Title: Night versus day plasma lipids in lean db/m control mice

Lean heterozygous db/m mice, the usual controls for the diabetic db/db strain, were kept on a 12:12 light cycle and fed chow ad libitum. Plasma was collected at ZT5, in the light phase when mice mostly rest, and at ZT17, in the dark phase when they are active and eat most of their food. Lipids were profiled by untargeted reversed-phase LC-MS in positive mode.

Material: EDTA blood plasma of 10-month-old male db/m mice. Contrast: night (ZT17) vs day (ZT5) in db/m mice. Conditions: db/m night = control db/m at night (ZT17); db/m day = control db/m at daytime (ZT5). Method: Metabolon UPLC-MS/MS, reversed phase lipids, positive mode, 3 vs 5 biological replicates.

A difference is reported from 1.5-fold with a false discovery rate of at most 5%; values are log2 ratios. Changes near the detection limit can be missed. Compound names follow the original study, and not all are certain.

Of 165 compounds tested, 11 were higher and 11 lower in “db/m night” than in “db/m day”.

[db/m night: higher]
DG 16:0_18:1: +2.2, 3/3 agree; DG 18:2_18:3: +1.9, 3/3 agree; DG 18:2_18:2: +1.5, 3/3 agree; DG 16:0_18:2: +1.2, 3/3 agree; CAR 20:0: +1.1, 3/3 agree; PE 18:0/18:2: +1.1, 3/3 agree; DG 18:1_18:2: +1.1, 3/3 agree; CAR 22:0: +1.0, 3/3 agree; DG 34:3: +0.8, 3/3 agree; Retinol: +0.8, 3/3 agree; CAR 24:1: +0.7, 3/3 agree.

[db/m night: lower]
PE 16:0_16:0: -3.4, 3/3 agree; CAR 20:3: -1.9, 3/3 agree; CAR 20:4: -1.8, 3/3 agree; PE 18:2/20:4: -1.6, 3/3 agree; CAR 18:3: -1.2, 3/3 agree; CAR 18:1;DC: -1.1, 3/3 agree; CAR 16:0: -1.1, 3/3 agree; PE 16:0/18:1: -1.0, 3/3 agree; PE 18:1/20:4: -1.0, 3/3 agree; PE P-16:0/18:1: -0.7, 3/3 agree; PC 16:0/16:0: -0.6, 3/3 agree.

Several diacylglycerols are higher at night, in line with dietary fat absorption during the feeding phase. Long-chain acylcarnitines such as CAR 16:0, 18:3, 20:3 and 20:4 are lower at night, as expected when fed animals rely less on fatty acid oxidation. Some very-long-chain saturated acylcarnitines go the other way.